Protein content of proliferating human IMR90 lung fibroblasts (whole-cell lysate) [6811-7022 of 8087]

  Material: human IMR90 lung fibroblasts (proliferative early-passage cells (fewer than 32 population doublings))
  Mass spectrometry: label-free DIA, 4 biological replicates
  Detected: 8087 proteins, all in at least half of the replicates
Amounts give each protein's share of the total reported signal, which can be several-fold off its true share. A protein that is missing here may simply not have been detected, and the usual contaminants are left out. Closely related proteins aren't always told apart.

  Cell division cycle-associated protein 3 (CDCA3)  1.1 ppm
  Katanin p80 WD40 repeat-containing subunit B1 (KATNB1)  1.1 ppm
  E3 SUMO-protein ligase PIAS4 (PIAS4)  1.1 ppm
  MSL complex subunit 3 (MSL3)  1.1 ppm
  Dedicator of cytokinesis protein 9 (DOCK9)  1.1 ppm
  Protein kinase C epsilon type (PRKCE)  1.1 ppm
  RAD51-associated protein 1 (RAD51AP1)  1.1 ppm
  WD repeat and SOCS box-containing protein 2 (WSB2)  1.1 ppm
  Serine/threonine-protein kinase D3 (PRKD3)  1.1 ppm
  Transcription factor E2-alpha (TCF3)  1.1 ppm
  Leucine-rich repeats and immunoglobulin-like domains protein 2 (LRIG2)  1.1 ppm
  Probable thioesterase PNKD (PNKD)  1.1 ppm
  Phospholipid-transporting ATPase ID (ATP8B2)  1.1 ppm
  Integrator complex subunit 15 (INTS15)  1.1 ppm
  Dystrobrevin alpha (DTNA)  1.1 ppm
  Transcription factor IIIB 90 kDa subunit (BRF1)  1.1 ppm
  Single-stranded DNA-binding protein 3 (SSBP3)  1.1 ppm
  Biogenesis of lysosome-related organelles complex 1 subunit 5 (BLOC1S5)  1.1 ppm
  CD109 antigen (CD109)  1 ppm
  Probable RNA/DNA demethylase ALKBH6 (ALKBH6)  1 ppm
  Ribosomal protein S6 kinase beta-2 (RPS6KB2)  1 ppm
  Methylmalonic aciduria type A protein, mitochondrial (MMAA)  1 ppm
  KAT8 regulatory NSL complex subunit 3 (KANSL3)  1 ppm
  Intraflagellar transport protein 140 homolog (IFT140)  1 ppm
  Fizzy-related protein homolog (FZR1)  1 ppm
  Unconventional myosin-XIX (MYO19)  1 ppm
  SHC-transforming protein 3 (SHC3)  1 ppm
  Complement C1q tumor necrosis factor-related protein 5 (C1QTNF5)  1 ppm
  Proline-rich protein 12 (PRR12)  1 ppm
  Transmembrane protein 18 (TMEM18)  1 ppm
  (Lyso)-N-acylphosphatidylethanolamine lipase (ABHD4)  1 ppm
  M-phase inducer phosphatase 3 (CDC25C)  1 ppm
  Fanconi anemia group J protein (BRIP1)  1 ppm
  Tetratricopeptide repeat protein 39B (TTC39B)  1 ppm
  Transmembrane protein 106A (TMEM106A)  1 ppm
  CTD small phosphatase-like protein (CTDSPL)  1 ppm
  Ribonuclease P protein subunit p20 (POP7)  1 ppm
  Pecanex-like protein 3 (PCNX3)  1 ppm
  Guanylate-binding protein 2 (GBP2)  1 ppm
  ADP-ribosylation factor-like protein 10 (ARL10)  1 ppm
  Cytochrome c oxidase assembly factor 7 (COA7)  1 ppm
  Solute carrier family 35 member F2 (SLC35F2)  1 ppm
  Pleckstrin homology domain-containing family A member 6 (PLEKHA6)  1 ppm
  Pseudouridylate synthase RPUSD4, mitochondrial (RPUSD4)  1 ppm
  Intraflagellar transport protein 57 homolog (IFT57)  1 ppm
  Zinc finger protein 564 (ZNF564)  1 ppm
  Platelet-derived growth factor C (PDGFC)  1 ppm
  Nuclear receptor coactivator 6 (NCOA6)  1 ppm
  Serine/threonine-protein kinase ULK1 (ULK1)  0.99 ppm
  GATOR2 complex protein WDR24 (WDR24)  0.99 ppm
  Non-homologous end joining factor IFFO1 (IFFO1)  0.99 ppm
  Layilin (LAYN)  0.99 ppm
  Zinc finger protein 618 (ZNF618)  0.99 ppm
  Lysine-specific histone demethylase 2 (KDM1B)  0.99 ppm
  Probable proline--tRNA ligase, mitochondrial (PARS2)  0.99 ppm
  Centrosomal protein of 85 kDa (CEP85)  0.99 ppm
  Single-stranded DNA-binding protein 4 (SSBP4)  0.99 ppm
  BAG family molecular chaperone regulator 1 (BAG1)  0.99 ppm
  Mitoguardin 1 (MIGA1)  0.99 ppm
  Kelch-like protein 7 (KLHL7)  0.99 ppm
  Coiled-coil domain-containing protein 117 (CCDC117)  0.99 ppm
  Lethal(3)malignant brain tumor-like protein 2 (L3MBTL2)  0.98 ppm
  Wee1-like protein kinase (WEE1)  0.98 ppm
  F-box/LRR-repeat protein 15 (FBXL15)  0.98 ppm
  Nucleolar and spindle-associated protein 1 (NUSAP1)  0.98 ppm
  Diacylglycerol kinase theta (DGKQ)  0.98 ppm
  Arrestin domain-containing protein 3 (ARRDC3)  0.98 ppm
  E3 ubiquitin-protein ligase RNF19A (RNF19A)  0.98 ppm
  E3 ubiquitin-protein ligase RNF169 (RNF169)  0.97 ppm
  Protocadherin 7 (PCDH7)  0.97 ppm
  LIM domain-containing protein ajuba (AJUBA)  0.96 ppm
  Forkhead box protein P4 (FOXP4)  0.96 ppm
  Ankyrin repeat and SOCS box protein 3 (ASB3)  0.96 ppm
  Proto-oncogene c-Rel (REL)  0.96 ppm
  Lysyl oxidase homolog 1 (LOXL1)  0.95 ppm
  Secernin-2 (SCRN2)  0.95 ppm
  NIPA-like protein 3 (NIPAL3)  0.95 ppm
  Structure-specific endonuclease subunit EME1 (EME1)  0.95 ppm
  GPI ethanolamine phosphate transferase 3, catalytic subunit (PIGO)  0.94 ppm
  Transcription regulator protein BACH1 (BACH1)  0.94 ppm
  DNA dC->dU-editing enzyme APOBEC-3F (APOBEC3F)  0.94 ppm
  Calcium uptake protein 3, mitochondrial (MICU3)  0.94 ppm
  Plakophilin-1 (PKP1)  0.94 ppm
  Centromere protein C (CENPC)  0.94 ppm
  Interstitial collagenase (MMP1)  0.94 ppm
  Protein kintoun (DNAAF2)  0.93 ppm
  FGFR1 oncogene partner 2 (FGFR1OP2)  0.93 ppm
  Cell cycle checkpoint protein RAD17 (RAD17)  0.93 ppm
  Coiled-coil domain-containing protein 91 (CCDC91)  0.92 ppm
  Zinc finger protein 106 (ZNF106)  0.92 ppm
  Protein SCAI (SCAI)  0.92 ppm
  UPF0449 protein C19orf25 (C19orf25)  0.92 ppm
  ETS domain-containing protein Elk-3 (ELK3)  0.91 ppm
  UPF0415 protein C7orf25 (C7orf25)  0.91 ppm
  Phosphatidate phosphatase LPIN2 (LPIN2)  0.91 ppm
  Stonin-1 (STON1)  0.91 ppm
  Glucose-fructose oxidoreductase domain-containing protein 2 (GFOD2)  0.91 ppm
  Glutathione-specific gamma-glutamylcyclotransferase 2 (CHAC2)  0.89 ppm
  Centrosomal protein of 76 kDa (CEP76)  0.89 ppm
  Cyanocobalamin reductase / alkylcobalamin dealkylase (MMACHC)  0.89 ppm
  Acyl-coenzyme A thioesterase 11 (ACOT11)  0.89 ppm
  Nuclear exosome regulator NRDE2 (NRDE2)  0.89 ppm
  PHD finger protein 1 (PHF1)  0.89 ppm
  ADP-ribosylation factor-like protein 5A (ARL5A)  0.88 ppm
  Zinc finger CCHC domain-containing protein 17 (ZCCHC17)  0.88 ppm
  Dual specificity mitogen-activated protein kinase kinase 6 (MAP2K6)  0.88 ppm
  Kelch-like protein 12 (KLHL12)  0.88 ppm
  Solute carrier family 12 member 6 (SLC12A6)  0.88 ppm
  Cytosolic endo-beta-N-acetylglucosaminidase (ENGASE)  0.88 ppm
  GDNF-inducible zinc finger protein 1 (GZF1)  0.87 ppm
  E3 ubiquitin-protein ligase PDZRN3 (PDZRN3)  0.87 ppm
  Rho GTPase-activating protein 24 (ARHGAP24)  0.87 ppm
  Zinc finger protein basonuclin-2 (BNC2)  0.87 ppm
  IQ calmodulin-binding motif-containing protein 1 (IQCB1)  0.87 ppm
  DNA oxidative demethylase ALKBH2 (ALKBH2)  0.87 ppm
  Tumor necrosis factor receptor superfamily member 11B (TNFRSF11B)  0.87 ppm
  Valine--tRNA ligase, mitochondrial (VARS2)  0.87 ppm
  Regulator of nonsense transcripts 3A (UPF3A)  0.86 ppm
  Ral guanine nucleotide dissociation stimulator-like 2 (RGL2)  0.86 ppm
  Uncharacterized protein C1orf122 (C1orf122)  0.86 ppm
  NAD-dependent protein deacylase sirtuin-5, mitochondrial (SIRT5)  0.85 ppm
  Cyclic AMP-dependent transcription factor ATF-7 (ATF7)  0.85 ppm
  Paired mesoderm homeobox protein 2 (PRRX2)  0.85 ppm
  Tripartite motif-containing protein 2 (A0A6Q8PF18)  0.85 ppm
  Protein TMED8 (TMED8)  0.85 ppm
  BLOC-1-related complex subunit 7 (BORCS7)  0.85 ppm
  Calcium release-activated calcium channel protein 1 (ORAI1)  0.85 ppm
  Cyclin-Y-like protein 1 (CCNYL1)  0.84 ppm
  E3 SUMO-protein ligase ZNF451 (ZNF451)  0.84 ppm
  Latent-transforming growth factor beta-binding protein 4 (LTBP4)  0.84 ppm
  Coiled-coil domain-containing protein 8 (CCDC8)  0.84 ppm
  Borealin (CDCA8)  0.84 ppm
  DNA (cytosine-5)-methyltransferase 3A (DNMT3A)  0.84 ppm
  Zinc finger and BTB domain-containing protein 47 (ZBTB47)  0.83 ppm
  Connector enhancer of kinase suppressor of ras 3 (CNKSR3)  0.83 ppm
  KICSTOR complex protein SZT2 (SZT2)  0.83 ppm
  Protein ABHD13 (ABHD13)  0.83 ppm
  Sphingosine 1-phosphate receptor 2 (S1PR2)  0.83 ppm
  Ubiquitin carboxyl-terminal hydrolase MINDY-2 (MINDY2)  0.83 ppm
  SEC14 domain and spectrin repeat-containing protein 1 (SESTD1)  0.83 ppm
  Kelch repeat and BTB domain-containing protein 6 (KBTBD6)  0.83 ppm
  Phosphatidate phosphatase LPIN3 (LPIN3)  0.83 ppm
  Protein bicaudal D homolog 1 (BICD1)  0.83 ppm
  Alpha-ketoglutarate-dependent dioxygenase alkB homolog 7, mitochondrial (ALKBH7)  0.82 ppm
  FIGNL1-interacting regulator of recombination and mitosis (FIRRM)  0.82 ppm
  Large ribosomal subunit protein bL34m (MRPL34)  0.82 ppm
  Angiogenic factor with G patch and FHA domains 1 (AGGF1)  0.82 ppm
  Dihydropyrimidine dehydrogenase [NADP(+)] (DPYD)  0.82 ppm
  Zinc finger protein 593 (ZNF593)  0.81 ppm
  E3 ubiquitin-protein ligase HACE1 (HACE1)  0.81 ppm
  Serine/threonine-protein kinase VRK3 (VRK3)  0.81 ppm
  Krueppel-like factor 12 (KLF12)  0.81 ppm
  Transcription factor SPT20 homolog (SUPT20H)  0.81 ppm
  Zinc finger protein 462 (ZNF462)  0.8 ppm
  Transmembrane anterior posterior transformation protein 1 homolog (TAPT1)  0.8 ppm
  Arf-GAP with GTPase, ANK repeat and PH domain-containing protein 1 (AGAP1)  0.8 ppm
  Ral guanine nucleotide dissociation stimulator-like 1 (RGL1)  0.8 ppm
  DNA topoisomerase 3-alpha (TOP3A)  0.8 ppm
  Chromobox protein homolog 6 (CBX6)  0.8 ppm
  Methionine--tRNA ligase, mitochondrial (MARS2)  0.8 ppm
  Delta-like protein 4 (DLL4)  0.8 ppm
  Proline and serine rich 3 (PROSER3)  0.8 ppm
  Zinc finger and BTB domain-containing protein 1 (ZBTB1)  0.8 ppm
  Lysine-specific demethylase 5B (KDM5B)  0.79 ppm
  Microfibril-associated glycoprotein 4 (MFAP4)  0.79 ppm
  Ras-related protein Rab-40C (RAB40C)  0.79 ppm
  Chromosome transmission fidelity protein 8 homolog (CHTF8)  0.79 ppm
  Glutamyl-tRNA(Gln) amidotransferase subunit C, mitochondrial (H0YIV9)  0.79 ppm
  M-phase-specific PLK1-interacting protein (MPLKIP)  0.79 ppm
  Abasic site processing protein HMCES (HMCES)  0.79 ppm
  GRB2-associated-binding protein 2 (GAB2)  0.78 ppm
  Zinc finger protein 800 (ZNF800)  0.78 ppm
  Protein sel-1 homolog 3 (SEL1L3)  0.78 ppm
  Integral membrane protein DGCR2/IDD (DGCR2)  0.78 ppm
  Histone chaperone ASF1B (ASF1B)  0.78 ppm
  BTB/POZ domain-containing protein KCTD7 (KCTD7)  0.77 ppm
  Complement C1r subcomponent (C1R)  0.77 ppm
  Sarcospan (SSPN)  0.77 ppm
  Protein FRA10AC1 (FRA10AC1)  0.77 ppm
  Mineralization regulator ANKH (ANKH)  0.77 ppm
  Protein ILRUN (ILRUN)  0.76 ppm
  UDP-galactose translocator (SLC35A2)  0.76 ppm
  Nuclear factor related to kappa-B-binding protein (NFRKB)  0.76 ppm
  Protein unc-93 homolog B1 (UNC93B1)  0.76 ppm
  Phosphatidylglycerophosphatase and protein-tyrosine phosphatase 1 (PTPMT1)  0.76 ppm
  Centrosome-associated protein ALMS1 (ALMS1)  0.76 ppm
  Phosphoribosyltransferase domain-containing protein 1 (PRTFDC1)  0.76 ppm
  Single-stranded DNA-binding protein 2 (SSBP2)  0.75 ppm
  Lumican (LUM)  0.75 ppm
  BLOC-3 complex member HPS1 (HPS1)  0.75 ppm
  4-hydroxyphenylpyruvate dioxygenase-like protein (HPDL)  0.75 ppm
  Poly(A) polymerase gamma (PAPOLG)  0.75 ppm
  Zinc finger MYND domain-containing protein 19 (ZMYND19)  0.75 ppm
  INO80 complex subunit E (INO80E)  0.75 ppm
  Cytoplasmic phosphatidylinositol transfer protein 1 (PITPNC1)  0.74 ppm
  CUE domain-containing protein 1 (CUEDC1)  0.74 ppm
  Slit homolog 2 protein (SLIT2)  0.74 ppm
  Zinc finger protein 654 (ZNF654)  0.74 ppm
  Transmembrane protein 161B (TMEM161B)  0.74 ppm
  Ephrin-B1 (EFNB1)  0.74 ppm
  Protein Shroom1 (SHROOM1)  0.73 ppm
  Glutathione S-transferase Mu 5 (GSTM5)  0.73 ppm
  Mitogen-activated protein kinase 11 (MAPK11)  0.73 ppm
  tRNA N(3)-cytidine methyltransferase (METTL8)  0.72 ppm
  HAUS augmin-like complex subunit 7 (HAUS7)  0.72 ppm
  Actin-binding protein WASF3 (WASF3)  0.72 ppm
  Ras-related protein Rab-28 (RAB28)  0.72 ppm
  START domain-containing protein 10 (STARD10)  0.72 ppm
  tRNA pseudouridine synthase-like 1 (PUSL1)  0.72 ppm
  Metal transporter CNNM3 (CNNM3)  0.72 ppm
  Protein mono-ADP-ribosyltransferase PARP10 (PARP10)  0.71 ppm
  Protein argonaute-3 (AGO3)  0.71 ppm